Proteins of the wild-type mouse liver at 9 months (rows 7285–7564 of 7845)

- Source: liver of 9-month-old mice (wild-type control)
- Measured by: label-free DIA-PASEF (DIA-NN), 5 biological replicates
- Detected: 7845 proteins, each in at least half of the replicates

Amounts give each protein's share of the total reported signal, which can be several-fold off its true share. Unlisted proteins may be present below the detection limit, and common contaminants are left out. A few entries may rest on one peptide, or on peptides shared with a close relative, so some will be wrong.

| rank | symbol | protein name | share (ppm) | seen in |
| --- | --- | --- | --- | --- |
| 7285 | Fbxw11 | F-box/WD repeat-containing protein 11 | 1.3 | 5/5 |
| 7286 | Ighv5-12 | Immunoglobulin heavy variable 5-12 | 1.3 | 4/5 |
| 7287 | Clcn4 | H(+)/Cl(-) exchange transporter 4 | 1.3 | 5/5 |
| 7288 | Cep131 | Centrosomal protein of 131 kDa | 1.3 | 4/5 |
| 7289 | Usb1 | U6 snRNA phosphodiesterase 1 | 1.3 | 5/5 |
| 7290 | Zrsr2/Zrsr2-ps1 | U2 small nuclear ribonucleoprotein auxiliary factor 35 kDa subunit-related protein 2 | 1.3 | 5/5 |
| 7291 | Arhgef16 | Rho guanine nucleotide exchange factor 16 | 1.3 | 5/5 |
| 7292 | Arhgap29 | Rho GTPase-activating protein 29 | 1.3 | 4/5 |
| 7293 | Polr3f | DNA-directed RNA polymerase III subunit RPC6 | 1.3 | 5/5 |
| 7294 | Prg4 | Proteoglycan 4 | 1.3 | 5/5 |
| 7295 | Meaf6 | Chromatin modification-related protein MEAF6 | 1.3 | 3/5 |
| 7296 | Anapc16 | Anaphase-promoting complex subunit 16 | 1.3 | 4/5 |
| 7297 | Rgsl1 | RGS domain-containing protein | 1.3 | 5/5 |
| 7298 | 2310009B15Rik | RIKEN cDNA 2310009B15 gene | 1.3 | 5/5 |
| 7299 | Nkapd1 | NKAP domain containing 1 | 1.3 | 3/5 |
| 7300 | Inip | SOSS complex subunit C | 1.3 | 4/5 |
| 7301 | Tnrc6c | Trinucleotide repeat-containing gene 6C protein | 1.3 | 4/5 |
| 7302 | Srfbp1 | Serum response factor-binding protein 1 | 1.3 | 3/5 |
| 7303 | Igkv3-4 | Immunoglobulin kappa variable 3-4 | 1.3 | 5/5 |
| 7304 | Abca9 | ATP-binding cassette sub-family A member 9 | 1.3 | 4/5 |
| 7305 | Hmgcr | 3-hydroxy-3-methylglutaryl-coenzyme A reductase | 1.3 | 4/5 |
| 7306 | Szt2 | KICSTOR complex protein SZT2 | 1.3 | 5/5 |
| 7307 | Pou2f2 | POU domain, class 2, transcription factor 2 | 1.3 | 3/5 |
| 7308 | Ptcd1 | Pentatricopeptide repeat-containing protein 1, mitochondrial | 1.3 | 5/5 |
| 7309 | Bmpr2 | Bone morphogenetic protein receptor type-2 | 1.3 | 5/5 |
| 7310 | Pi4k2b | Phosphatidylinositol 4-kinase type 2-beta | 1.3 | 5/5 |
| 7311 | Tbc1d23 | TBC1 domain family member 23 | 1.3 | 5/5 |
| 7312 | Ces1a | Carboxylic ester hydrolase | 1.3 | 5/5 |
| 7313 | Neu3 | Sialidase-3 | 1.3 | 3/5 |
| 7314 | Adprm | Manganese-dependent ADP-ribose/CDP-alcohol diphosphatase | 1.3 | 3/5 |
| 7315 | Bst1 | ADP-ribosyl cyclase/cyclic ADP-ribose hydrolase 2 | 1.3 | 3/5 |
| 7316 | Chchd5 | Coiled-coil-helix-coiled-coil-helix domain-containing protein 5 | 1.3 | 4/5 |
| 7317 | Mapkapk5 | MAP kinase-activated protein kinase 5 | 1.3 | 3/5 |
| 7318 | Yrdc | Threonylcarbamoyl-AMP synthase | 1.3 | 3/5 |
| 7319 | Tmem30b | Cell cycle control protein 50B | 1.3 | 5/5 |
| 7320 | Stx3 | Syntaxin-3 | 1.3 | 3/5 |
| 7321 | Mthfr | Methylenetetrahydrofolate reductase (NADPH) | 1.3 | 3/5 |
| 7322 | Rfxap | Regulatory factor X-associated protein | 1.3 | 4/5 |
| 7323 | Exd2 | Exonuclease 3'-5' domain-containing protein 2 | 1.3 | 5/5 |
| 7324 | Rassf2 | Ras association domain-containing protein 2 | 1.3 | 3/5 |
| 7325 | Gp9 | Platelet glycoprotein IX | 1.3 | 5/5 |
| 7326 | Cnot11 | CCR4-NOT transcription complex subunit 11 | 1.3 | 5/5 |
| 7327 | Gorab | RAB6-interacting golgin | 1.3 | 5/5 |
| 7328 | Nfatc3 | Nuclear factor of activated T-cells c3 isoform IB-Xa | 1.3 | 4/5 |
| 7329 | Tbc1d7 | TBC1 domain family member 7 | 1.3 | 5/5 |
| 7330 | Cyp4f16 | Uncharacterized protein | 1.3 | 5/5 |
| 7331 | Cebpzos | Protein CEBPZOS | 1.3 | 5/5 |
| 7332 | Prkrip1 | PRKR-interacting protein 1 | 1.3 | 5/5 |
| 7333 | Th | Tyrosine 3-monooxygenase | 1.2 | 5/5 |
| 7334 | Scamp5 | Secretory carrier-associated membrane protein 5 | 1.2 | 5/5 |
| 7335 | Zeb2 | Zinc finger E-box-binding homeobox 2 | 1.2 | 3/5 |
| 7336 | Cmss1 | Protein CMSS1 | 1.2 | 5/5 |
| 7337 | Orc4 | Origin recognition complex subunit 4 | 1.2 | 5/5 |
| 7338 | Cep41 | Centrosomal protein of 41 kDa | 1.2 | 4/5 |
| 7339 | Snx13 | Sorting nexin-13 | 1.2 | 4/5 |
| 7340 | Rpp38 | Ribonuclease P protein subunit p38 | 1.2 | 4/5 |
| 7341 | Ubtd1 | Ubiquitin domain-containing protein 1 | 1.2 | 5/5 |
| 7342 | Pcnx4 | Pecanex-like protein 4 | 1.2 | 4/5 |
| 7343 | Igkv8-30 | Immunoglobulin kappa chain variable 8-30 | 1.2 | 4/5 |
| 7344 | Gmeb1 | Glucocorticoid modulatory element-binding protein 1 | 1.2 | 3/5 |
| 7345 | Igkv6-29 | Immunoglobulin kappa chain variable 6-29 | 1.2 | 3/5 |
| 7346 | Trub1 | Pseudouridylate synthase TRUB1 | 1.2 | 5/5 |
| 7347 | Qsox2 | Sulfhydryl oxidase 2 | 1.2 | 5/5 |
| 7348 | Ddx55 | ATP-dependent RNA helicase DDX55 | 1.2 | 3/5 |
| 7349 | Pinx1 | PIN2/TERF1-interacting telomerase inhibitor 1 | 1.2 | 5/5 |
| 7350 | Pwwp3a | PWWP domain-containing DNA repair factor 3A | 1.2 | 3/5 |
| 7351 | Edem1 | ER degradation-enhancing alpha-mannosidase-like protein 1 | 1.2 | 5/5 |
| 7352 | Svip | Small VCP/p97-interacting protein | 1.2 | 4/5 |
| 7353 | Tmem242 | Transmembrane protein 242 | 1.2 | 5/5 |
| 7354 | Nlrp4b | NACHT, LRR and PYD domains-containing protein 4B | 1.2 | 3/5 |
| 7355 | Fv1 | Friend virus susceptibility protein 1 | 1.2 | 3/5 |
| 7356 | Tax1bp3 | Tax1-binding protein 3 | 1.2 | 5/5 |
| 7357 | Hmces | Abasic site processing protein HMCES | 1.2 | 4/5 |
| 7358 | Fgfr4 | Fibroblast growth factor receptor 4 | 1.2 | 5/5 |
| 7359 | Tmem134 | Transmembrane protein 134 | 1.2 | 3/5 |
| 7360 | Nfrkb | Nuclear factor related to kappa-B-binding protein | 1.2 | 5/5 |
| 7361 | Map3k4 | Mitogen-activated protein kinase kinase kinase 4 | 1.2 | 5/5 |
| 7362 | 2410004B18Rik | RIKEN cDNA 2410004B18 gene | 1.2 | 3/5 |
| 7363 | Ankrd40 | Ankyrin repeat domain-containing protein 40 | 1.2 | 5/5 |
| 7364 | Bicra | BRD4-interacting chromatin-remodeling complex-associated protein | 1.2 | 4/5 |
| 7365 | Sh3bp5 | SH3 domain-binding protein 5 | 1.2 | 4/5 |
| 7366 | Srd5a3 | Polyprenal reductase | 1.2 | 5/5 |
| 7367 | Kmt2a | Histone-lysine N-methyltransferase 2A | 1.2 | 4/5 |
| 7368 | Nefl | Neurofilament light polypeptide | 1.2 | 5/5 |
| 7369 | Ighv9-3 | Immunoglobulin heavy variable V9-3 | 1.2 | 3/5 |
| 7370 | Trmt10a | tRNA methyltransferase 10 homolog A | 1.2 | 4/5 |
| 7371 | Agtr1a | Type-1 angiotensin II receptor A | 1.2 | 5/5 |
| 7372 | Igkv4-86 | Immunoglobulin kappa variable 4-86 | 1.2 | 5/5 |
| 7373 | Hps3 | BLOC-2 complex member HPS3 | 1.2 | 3/5 |
| 7374 | Ankib1 | Ankyrin repeat and IBR domain-containing protein 1 | 1.2 | 5/5 |
| 7375 | Pmm1 | Phosphomannomutase 1 | 1.2 | 5/5 |
| 7376 | Rin2 | Ras and Rab interactor 2 | 1.2 | 5/5 |
| 7377 | Gorasp1 | Golgi reassembly-stacking protein 1 | 1.2 | 5/5 |
| 7378 | Wbp4 | WW domain-binding protein 4 | 1.2 | 3/5 |
| 7379 | Arhgap26 | Rho GTPase-activating protein 26 | 1.2 | 3/5 |
| 7380 | Mllt1 | Leukemia-associated protein MLLT1 | 1.2 | 5/5 |
| 7381 | Slc39a4 | Zinc transporter ZIP4 | 1.2 | 3/5 |
| 7382 | Plpp6 | Polyisoprenoid diphosphate/phosphate phosphohydrolase PLPP6 | 1.2 | 5/5 |
| 7383 | Lyrm1 | LYR motif-containing protein 1 | 1.2 | 3/5 |
| 7384 | Rad51 | DNA repair protein RAD51 homolog 1 | 1.2 | 3/5 |
| 7385 | Q9CQ90 | Uncharacterized protein C9orf85 homolog | 1.2 | 5/5 |
| 7386 | Ikbip | Inhibitor of nuclear factor kappa-B kinase-interacting protein | 1.2 | 4/5 |
| 7387 | Sell | L-selectin | 1.2 | 4/5 |
| 7388 | Crlf2 | Cytokine receptor-like factor 2 | 1.2 | 5/5 |
| 7389 | Mob3a | MOB kinase activator 3A | 1.2 | 4/5 |
| 7390 | Hid1 | Protein HID1 | 1.2 | 3/5 |
| 7391 | Slc23a2 | Solute carrier family 23 member 2 | 1.2 | 5/5 |
| 7392 | Polr1f | DNA-directed RNA polymerase I subunit RPA43 | 1.1 | 5/5 |
| 7393 | Pabir1 | P2R1A-PPP2R2A-interacting phosphatase regulator 1 | 1.1 | 5/5 |
| 7394 | Slc1a5 | Neutral amino acid transporter B(0) | 1.1 | 3/5 |
| 7395 | Thbd | Thrombomodulin | 1.1 | 5/5 |
| 7396 | Rsrc2 | Arginine/serine-rich coiled-coil protein 2 | 1.1 | 3/5 |
| 7397 | Dpagt1 | UDP-N-acetylglucosamine--dolichyl-phosphate N-acetylglucosaminephosphotransferase | 1.1 | 4/5 |
| 7398 | Abi3bp | ABI family member 3 binding protein | 1.1 | 3/5 |
| 7399 | Efemp1 | EGF-containing fibulin-like extracellular matrix protein 1 | 1.1 | 5/5 |
| 7400 | Rps4l | 40S ribosomal protein S4 | 1.1 | 4/5 |
| 7401 | Ctdnep1 | CTD nuclear envelope phosphatase 1 | 1.1 | 4/5 |
| 7402 | Stxbp6 | Syntaxin-binding protein 6 | 1.1 | 5/5 |
| 7403 | Hbp1 | HMG box-containing protein 1 | 1.1 | 4/5 |
| 7404 | Ss18 | Protein SSXT | 1.1 | 4/5 |
| 7405 | Isg20 | Interferon-stimulated gene 20 kDa protein | 1.1 | 3/5 |
| 7406 | Cldn5 | Claudin-5 | 1.1 | 4/5 |
| 7407 | Rnf26 | E3 ubiquitin-protein ligase RNF26 | 1.1 | 5/5 |
| 7408 | Zfc3h1 | Zinc finger, C3H1-type containing | 1.1 | 3/5 |
| 7409 | Ighv1-76 | Immunoglobulin heavy variable 1-76 | 1.1 | 4/5 |
| 7410 | Rsl24d1 | Probable ribosome biogenesis protein RLP24 | 1.1 | 5/5 |
| 7411 | Cptp | Ceramide-1-phosphate transfer protein | 1.1 | 5/5 |
| 7412 | Jmy | Junction-mediating and -regulatory protein | 1.1 | 5/5 |
| 7413 | Taf10 | Transcription initiation factor TFIID subunit 10 | 1.1 | 5/5 |
| 7414 | Sdhaf3 | Succinate dehydrogenase assembly factor 3, mitochondrial | 1.1 | 4/5 |
| 7415 | Stard3 | StAR-related lipid transfer protein 3 | 1.1 | 4/5 |
| 7416 | Desi1 | Desumoylating isopeptidase 1 | 1.1 | 4/5 |
| 7417 | Med7 | Mediator of RNA polymerase II transcription subunit 7 | 1.1 | 5/5 |
| 7418 | Lnx2 | Ligand of Numb protein X 2 | 1.1 | 5/5 |
| 7419 | Q91WD4 | UPF0415 protein C7orf25 homolog | 1.1 | 4/5 |
| 7420 | Unc119 | Protein unc-119 homolog A | 1.1 | 5/5 |
| 7421 | Asxl2 | Putative Polycomb group protein ASXL2 | 1.1 | 3/5 |
| 7422 | Nrde2 | Nuclear exosome regulator NRDE2 | 1.1 | 5/5 |
| 7423 | Mrps12 | Small ribosomal subunit protein uS12m | 1.1 | 5/5 |
| 7424 | Mief1 | Mitochondrial dynamics protein MID51 | 1.1 | 5/5 |
| 7425 | Taf1 | Transcription initiation factor TFIID subunit 1 | 1.1 | 4/5 |
| 7426 | Wipi1 | WD repeat domain phosphoinositide-interacting protein 1 | 1.1 | 5/5 |
| 7427 | Nsd1 | Histone-lysine N-methyltransferase, H3 lysine-36 specific | 1.1 | 4/5 |
| 7428 | Ireb2 | Iron-responsive element-binding protein 2 | 1.1 | 5/5 |
| 7429 | Ncoa6 | Nuclear receptor coactivator 6 | 1.1 | 3/5 |
| 7430 | Mcc | Mutated in colorectal cancers | 1.1 | 5/5 |
| 7431 | Cep135 | Centrosomal protein of 135 kDa | 1.1 | 3/5 |
| 7432 | Q8K3G7 |  | 1.1 | 5/5 |
| 7433 | Sik2 | Serine/threonine-protein kinase SIK2 | 1.1 | 5/5 |
| 7434 | Dhx33 | ATP-dependent RNA helicase DHX33 | 1.1 | 3/5 |
| 7435 | Iftap | Intraflagellar transport-associated protein | 1.1 | 5/5 |
| 7436 | Ogg1 | N-glycosylase/DNA lyase | 1.1 | 4/5 |
| 7437 | Q6YIY0 | Gag protein | 1.1 | 5/5 |
| 7438 | Fbxw2 | F-box/WD repeat-containing protein 2 | 1.1 | 4/5 |
| 7439 | Coro2b | Coronin-2B | 1.1 | 4/5 |
| 7440 | Rfesd | Rieske domain-containing protein | 1.1 | 4/5 |
| 7441 | Nkap | NF-kappa-B-activating protein | 1.1 | 5/5 |
| 7442 | Nat1 | Arylamine N-acetyltransferase 1 | 1.1 | 5/5 |
| 7443 | Ticam1 | TIR domain-containing adapter molecule 1 | 1.1 | 5/5 |
| 7444 | Fam174a | Membrane protein FAM174A | 1.1 | 5/5 |
| 7445 | Fut11 | GDP-fucose protein O-fucosyltransferase 4 | 1.1 | 5/5 |
| 7446 | Ston2 | Stonin-2 | 1.1 | 4/5 |
| 7447 | Nhlrc1 | E3 ubiquitin-protein ligase NHLRC1 | 1.1 | 4/5 |
| 7448 | Trim27 | Zinc finger protein RFP | 1.1 | 3/5 |
| 7449 | Znf652 | Zinc finger protein 652 | 1.1 | 5/5 |
| 7450 | Yes1 | Tyrosine-protein kinase Yes | 1.1 | 5/5 |
| 7451 | Zfp748 | Uncharacterized protein | 1.1 | 3/5 |
| 7452 | Mustn1 | Musculoskeletal embryonic nuclear protein 1 | 1.1 | 5/5 |
| 7453 | Polr3b | DNA-directed RNA polymerase III subunit RPC2 | 1.1 | 5/5 |
| 7454 | Q9D8L0 | Uncharacterized protein C11orf52 homolog | 1.1 | 4/5 |
| 7455 | Mindy2 | Ubiquitin carboxyl-terminal hydrolase MINDY-2 | 1 | 5/5 |
| 7456 | Cldn2 | Claudin-2 | 1 | 5/5 |
| 7457 | Blnk | B-cell linker protein | 1 | 3/5 |
| 7458 | Cdan1 | Codanin-1 | 1 | 3/5 |
| 7459 | Ag2 | Uncharacterized protein C11orf96 homolog | 1 | 3/5 |
| 7460 | Tnfrsf1a | Tumor necrosis factor receptor superfamily member 1A | 1 | 4/5 |
| 7461 | Them7 | Novel Thioesterase superfamily domain and Saposin A-type domain containing protein (0610012H03Rik) | 1 | 5/5 |
| 7462 | Lbh | Protein LBH | 1 | 3/5 |
| 7463 | Adam9 | Disintegrin and metalloproteinase domain-containing protein 9 | 1 | 5/5 |
| 7464 | Tnip2 | TNFAIP3-interacting protein 2 | 1 | 5/5 |
| 7465 | Pip5k1a | Phosphatidylinositol 4-phosphate 5-kinase type-1 alpha | 1 | 4/5 |
| 7466 | Med25 | Mediator of RNA polymerase II transcription subunit 25 | 1 | 5/5 |
| 7467 | C5ar1 | C5a anaphylatoxin chemotactic receptor 1 | 1 | 4/5 |
| 7468 | Xylt2 | Xylosyltransferase 2 | 1 | 4/5 |
| 7469 | Ggnbp2 | Gametogenetin-binding protein 2 | 1 | 5/5 |
| 7470 | Nr1d1 | Nuclear receptor subfamily 1 group D member 1 | 1 | 5/5 |
| 7471 | Lrrc14 | Leucine-rich repeat-containing protein 14 | 1 | 5/5 |
| 7472 | Prg3 | Proteoglycan 3 | 1 | 3/5 |
| 7473 | Saa2 | Serum amyloid A-2 protein | 1 | 3/5 |
| 7474 | Txndc11 | Thioredoxin domain-containing protein 11 | 1 | 5/5 |
| 7475 | Smpx | Small muscular protein | 1 | 3/5 |
| 7476 | Isg20l2 | Interferon-stimulated 20 kDa exonuclease-like 2 | 1 | 3/5 |
| 7477 | Rxrb | Retinoic acid receptor RXR-beta | 1 | 4/5 |
| 7478 | Tmem259 | Membralin | 1 | 5/5 |
| 7479 | Naa40 | N-alpha-acetyltransferase 40 | 1 | 3/5 |
| 7480 | Tsen15 | tRNA-splicing endonuclease subunit Sen15 | 1 | 5/5 |
| 7481 | Pla2g7 | Platelet-activating factor acetylhydrolase | 1 | 4/5 |
| 7482 | Lysmd1 | LysM and putative peptidoglycan-binding domain-containing protein 1 | 1 | 5/5 |
| 7483 | Tcp11l1 | T-complex protein 11-like protein 1 | 1 | 3/5 |
| 7484 | Gtf2h1 | General transcription factor IIH subunit 1 | 1 | 4/5 |
| 7485 | Mtfr1 | Mitochondrial fission regulator 1 | 1 | 5/5 |
| 7486 | Tspan33 | Tetraspanin-33 | 1 | 5/5 |
| 7487 | Foxp1 | Forkhead box protein P1 | 1 | 3/5 |
| 7488 | Gon4l | GON-4-like protein | 1 | 4/5 |
| 7489 | Bmp10 | Bone morphogenetic protein 10 | 1 | 3/5 |
| 7490 | IGHV | Immunoglobulin heavy chain variable region | 0.99 | 4/5 |
| 7491 | Lats1 | Serine/threonine-protein kinase LATS1 | 0.99 | 4/5 |
| 7492 | Hmgxb4 | High mobility group protein 2-like 1 | 0.99 | 3/5 |
| 7493 | Klb | Beta-klotho | 0.99 | 5/5 |
| 7494 | Crebbp | Histone lysine acetyltransferase CREBBP | 0.99 | 3/5 |
| 7495 | Katnb1 | Katanin p80 WD40 repeat-containing subunit B1 | 0.99 | 5/5 |
| 7496 | Fam177a1 | Protein FAM177A1 | 0.98 | 4/5 |
| 7497 | Cdkal1 | Threonylcarbamoyladenosine tRNA methylthiotransferase | 0.98 | 4/5 |
| 7498 | Golt1b | Vesicle transport protein GOT1B | 0.98 | 5/5 |
| 7499 | Gtf2h3 | General transcription factor IIH subunit 3 | 0.97 | 5/5 |
| 7500 | Nlrp6 | NACHT, LRR and PYD domains-containing protein 6 | 0.97 | 5/5 |
| 7501 | Mcpt8 | Mast cell protease 8 | 0.97 | 3/5 |
| 7502 | Klf13 | Krueppel-like factor 13 | 0.97 | 5/5 |
| 7503 | Tpst1 | Protein-tyrosine sulfotransferase 1 | 0.96 | 5/5 |
| 7504 | Spc24 | Kinetochore protein Spc24 | 0.96 | 3/5 |
| 7505 | Kat6a | Histone acetyltransferase KAT6A | 0.96 | 3/5 |
| 7506 | Tfdp1 | Transcription factor Dp-1 | 0.95 | 5/5 |
| 7507 | Bloc1s6 | Biogenesis of lysosome-related organelles complex 1 subunit 6 | 0.95 | 4/5 |
| 7508 | Iqsec2 | IQ motif and SEC7 domain-containing protein 2 | 0.95 | 5/5 |
| 7509 | Grtp1 | Growth hormone-regulated TBC protein 1 | 0.95 | 4/5 |
| 7510 | Gps2 | G protein pathway suppressor 2 | 0.95 | 5/5 |
| 7511 | Mospd3 | Motile sperm domain-containing protein 3 | 0.95 | 5/5 |
| 7512 | C1qb | Complement C1q subcomponent subunit B | 0.95 | 5/5 |
| 7513 | Dnaaf2 | Protein kintoun | 0.94 | 4/5 |
| 7514 | Igkv5-43 | Immunoglobulin kappa chain variable 5-43 | 0.94 | 4/5 |
| 7515 | Tspyl1 | Testis-specific Y-encoded-like protein 1 | 0.94 | 4/5 |
| 7516 | Zfyve9 | Zinc finger FYVE domain-containing protein | 0.94 | 5/5 |
| 7517 | Sos2 | Son of sevenless homolog 2 | 0.93 | 3/5 |
| 7518 | Brd1 | Bromodomain-containing protein 1 | 0.93 | 4/5 |
| 7519 | Pik3r2 | Phosphatidylinositol 3-kinase regulatory subunit beta | 0.93 | 5/5 |
| 7520 | Kifap3 | Kinesin-associated protein 3 | 0.93 | 4/5 |
| 7521 | Pla2r1 | Secretory phospholipase A2 receptor | 0.93 | 5/5 |
| 7522 | Erf | ETS domain-containing transcription factor ERF | 0.93 | 5/5 |
| 7523 | Tnik | Traf2 and NCK-interacting protein kinase | 0.93 | 3/5 |
| 7524 | Trio | Triple functional domain protein | 0.93 | 4/5 |
| 7525 | N4bp2l2 | NEDD4-binding protein 2-like 2 | 0.93 | 3/5 |
| 7526 | Wwc2 | Protein WWC2 | 0.93 | 5/5 |
| 7527 | Ssh1 | Protein phosphatase Slingshot homolog 1 | 0.92 | 3/5 |
| 7528 | Galnt4 | Polypeptide N-acetylgalactosaminyltransferase 4 | 0.92 | 4/5 |
| 7529 | Fem1b | Protein fem-1 homolog B | 0.92 | 5/5 |
| 7530 | Lyrm9 | LYR motif-containing protein 9 | 0.92 | 4/5 |
| 7531 | Coil | Coilin | 0.92 | 5/5 |
| 7532 | Foxa1 | Hepatocyte nuclear factor 3-alpha | 0.92 | 5/5 |
| 7533 | Mxra7 | Matrix-remodeling-associated protein 7 | 0.91 | 5/5 |
| 7534 | Ugt2b38 | glucuronosyltransferase | 0.91 | 5/5 |
| 7535 | Trim12a | Tripartite motif-containing protein 12A | 0.91 | 5/5 |
| 7536 | Arap2 | Arf-GAP with Rho-GAP domain, ANK repeat and PH domain-containing protein 2 | 0.9 | 5/5 |
| 7537 | Cmtm7 | CKLF-like MARVEL transmembrane domain-containing protein 7 | 0.9 | 3/5 |
| 7538 | Rufy2 | RUN and FYVE domain-containing protein 2 | 0.9 | 4/5 |
| 7539 | Il4 | Interleukin-4 | 0.9 | 3/5 |
| 7540 | Dop1a | Protein DOP1A | 0.9 | 5/5 |
| 7541 | Map3k2 | Mitogen-activated protein kinase kinase kinase 2 | 0.89 | 3/5 |
| 7542 | Adra1b | Alpha-1B adrenergic receptor | 0.89 | 5/5 |
| 7543 | Aebp1 | Adipocyte enhancer-binding protein 1 | 0.89 | 3/5 |
| 7544 | Procr | Endothelial protein C receptor | 0.89 | 5/5 |
| 7545 | Pdrg1 | p53 and DNA damage-regulated protein 1 | 0.89 | 4/5 |
| 7546 | Rhod | Rho-related GTP-binding protein RhoD | 0.89 | 5/5 |
| 7547 | Tlk1 | Serine/threonine-protein kinase tousled-like 1 | 0.89 | 3/5 |
| 7548 | Trpc4ap | Short transient receptor potential channel 4-associated protein | 0.89 | 5/5 |
| 7549 | Tspan31 | Tetraspanin-31 | 0.89 | 5/5 |
| 7550 | Mrgbp | MRG/MORF4L-binding protein | 0.89 | 4/5 |
| 7551 | Nme7 | Nucleoside diphosphate kinase homolog 7 | 0.88 | 3/5 |
| 7552 | Lypd8l | EP1 | 0.88 | 3/5 |
| 7553 | Blzf1 | Golgin-45 | 0.88 | 5/5 |
| 7554 | Selp | P-selectin | 0.87 | 3/5 |
| 7555 | Msl3 | MSL complex subunit 3 | 0.87 | 4/5 |
| 7556 | Flcn | Folliculin | 0.87 | 4/5 |
| 7557 | Kiaa0513 | Uncharacterized protein KIAA0513 | 0.87 | 3/5 |
| 7558 | Eapp | E2F-associated phosphoprotein | 0.87 | 5/5 |
| 7559 | Gapdhs | Glyceraldehyde-3-phosphate dehydrogenase, testis-specific | 0.87 | 3/5 |
| 7560 | Orai1 | Calcium release-activated calcium channel protein 1 | 0.87 | 3/5 |
| 7561 | Hdac5 | Histone deacetylase 5 | 0.87 | 3/5 |
| 7562 | Ptprb | Receptor-type tyrosine-protein phosphatase beta | 0.87 | 5/5 |
| 7563 | Tada3 | Transcriptional adapter 3 | 0.87 | 3/5 |
| 7564 | Nr1h3 | Oxysterols receptor LXR-alpha | 0.87 | 5/5 |